CELE_F42C5.9 (PH domain-containing protein) in Caenorhabditis elegans

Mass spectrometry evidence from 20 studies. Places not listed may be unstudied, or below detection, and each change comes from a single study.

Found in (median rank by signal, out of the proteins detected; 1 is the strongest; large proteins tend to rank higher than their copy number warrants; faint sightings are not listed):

dauer larva — no. 850 of 3100 (1 study)
whole animal — no. 1400 of 4700 (4 studies, 1100 to 1500)
whole organism — no. 1300 of 4100 (6 studies, 1200 to 1900)
larva — no. 1400 of 3300 (1 study)
whole body — no. 1900 of 5100 (4 studies, 910 to 2500)
young adult — no. 2000 of 5200 (2 studies, 1000 to 2900)
adult worm — no. 1300 of 2100 (1 study)

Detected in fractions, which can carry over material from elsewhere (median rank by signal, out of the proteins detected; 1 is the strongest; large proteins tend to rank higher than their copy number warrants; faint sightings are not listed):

whole-animal lysate, soluble fraction — no. 890 of 4000 (1 study)
whole-animal lysate, insoluble fraction — no. 780 of 2700 (1 study)
whole animal, insoluble fraction — no. 1100 of 3900 (1 study)

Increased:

adult day 12 vs adult day 2, both control RNAi, in whole adult Caenorhabditis elegans worms fed E. coli HT115: 9.8× (n=5)

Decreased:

L3 larvae (exiting dauer) vs dauer larvae, in whole daf-2(e1370) mutant Caenorhabditis elegans larvae: 3.7× (n=3)
day 5 vs day 1 of adulthood, wild type, in whole adult C. elegans worms: 1.8× (n=4)
tif-1A RNAi vs control RNAi at adult day 12, in whole adult Caenorhabditis elegans worms fed E. coli HT115: 2.3× (n=5)

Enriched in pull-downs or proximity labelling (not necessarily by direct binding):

Sip1 pull-down vs pre-immune serum control, at 37 °C, in antiserum co-immunoprecipitations from lysate of mixed-stage Caenorhabditis elegans worms: 5× (n=3)
Hsp16.2 pull-down vs pre-immune serum control, at 37 °C, in antiserum co-immunoprecipitations from lysate of mixed-stage Caenorhabditis elegans worms: 3.6× (n=3)